Title: Danio rerio cab39l, Calcium-binding protein 39-like

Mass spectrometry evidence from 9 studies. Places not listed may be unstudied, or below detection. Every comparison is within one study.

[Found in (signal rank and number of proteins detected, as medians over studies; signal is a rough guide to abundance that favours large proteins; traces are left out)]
- PAC2 cells: rank 310 of 6400 (1 study)
- sperm: rank 680 of 4700 (1 study)
- ventricle: rank 1000 of 5000 (1 study)
- atrium: rank 1000 of 5300 (1 study)
- larval trunk: rank 1400 of 5700 (1 study)
- gastrointestinal tract: rank 870 of 1700 (1 study)
- liver: rank 1600 of 5200 (1 study)
- eye: rank 1200 of 2700 (1 study)
- endothelial cells: rank 1400 of 2000 (1 study)
- embryo: rank 2600 of 3800 (1 study)

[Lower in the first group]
- zebrafish PAC2 embryonic cell line cultured cells | day 14 (stationary phase) vs day 8 (exponential phase) | 1.6-fold (n=4)
- zebrafish PAC2 embryonic cell line cultured cells | day 28 (late stationary phase) vs day 4 (early exponential phase) | 1.6-fold (n=3)